**RRA2 (Arabinosyltransferase RRA2), Arabidopsis thaliana [Q9C9Q5]**

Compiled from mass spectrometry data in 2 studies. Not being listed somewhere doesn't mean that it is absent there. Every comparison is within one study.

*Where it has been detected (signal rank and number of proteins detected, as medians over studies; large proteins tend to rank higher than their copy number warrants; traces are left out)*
  seed  no. 4000 of 7800 (1 study)

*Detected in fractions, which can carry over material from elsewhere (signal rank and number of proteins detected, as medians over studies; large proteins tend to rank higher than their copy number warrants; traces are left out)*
  seed, monosomes  no. 1200 of 6300 (1 study)
  seed, polysomes  no. 1300 of 5300 (1 study)

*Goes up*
  seeds of Arabidopsis thaliana accession Cvi-0 vs seeds of Arabidopsis thaliana accession Col-0 | Cvi-0 vs Col-0, imbibed seeds, polysomal fraction | 2.2× (n=3)

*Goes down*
  seeds of Arabidopsis thaliana accession Cvi-0 | imbibed (48 h) vs after-ripened seeds, monosomal fraction | 8.6× (n=3)